# Diferuloylspermidine

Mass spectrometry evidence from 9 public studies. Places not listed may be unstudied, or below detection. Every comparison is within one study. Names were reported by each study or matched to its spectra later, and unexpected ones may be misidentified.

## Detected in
fruit (Ananas comosus)  2 studies
buffalo jerky (Bison bison with Piper nigrum)  1 study
feces (Mus musculus)  1 study
fruit (Passiflora edulis)  1 study
plant tissue (Zea mays)  1 study
corn-based feed (Zea mays)  1 study
feces (microbial community with Mus musculus)  1 study
beverage (various beverage source organisms)  1 study